## Oxylipins in venous plasma of newborn lambs

Newborn lambs from ewes that were not exposed to altitude provided venous plasma for a targeted oxylipin assay. The panel covers hydroxy, keto, epoxy and diol metabolites of arachidonic, linoleic, alpha-linolenic, EPA and DHA, plus prostaglandins. These lambs are the normoxic comparison group in a gestational hypoxia model.

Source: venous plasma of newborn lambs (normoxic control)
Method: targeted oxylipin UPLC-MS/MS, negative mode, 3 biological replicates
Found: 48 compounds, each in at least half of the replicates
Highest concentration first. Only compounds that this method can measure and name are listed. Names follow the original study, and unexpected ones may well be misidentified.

1. 17,18-DiHETE
2. 20-HETE
3. 13-HODE
4. 9,10-Epoxystearic acid
5. 15,16-DiHODE
6. 9-HODE
7. 13-HOTrE
8. 12-HETE
9. 9-KODE
10. 14,15-DiHETE
11. 15(16)-EpODE
12. 17-HDoHE
13. 9-HOTrE
14. 12-HEPE
15. 19,20-DiHDPA
16. 9(10)-EpODE
17. 13-KODE
18. 9,10-DiHOME
19. 14-HDoHE
20. 15-HEPE
21. 12(13)-EpOME
22. 15-HETE
23. 5-HEPE
24. 12,13-DiHOME
25. 9,10-DiHODE
26. 11,12-DiHETrE
27. TXB2
28. 14,15-DiHETrE
29. 5-HETE
30. 19(20)-EpDPE
31. 12,13-DiHODE
32. 4-HDoHE
33. 9(10)-EpOME
34. 12(13)-Ep-9-KODE
35. 15-deoxy-PGJ2
36. 11-HETE
37. 15-keto-PGE2
38. 8,9-DiHETrE
39. 14(15)-EpETrE
40. 5-KETE
41. 9-HEPE
42. 12(13)-EpODE
43. 11(12)-EpETE
44. 11(12)-EpETrE
45. 5,6-DiHETrE
46. 9-HETE
47. PGF2a: seen in 2 of 3
48. PGE2

17,18-DiHETE and 20-HETE lead the list. The platelet-type 12-lipoxygenase products 12-HETE and 12-HEPE rank fairly high, which is consistent with contributions from platelets.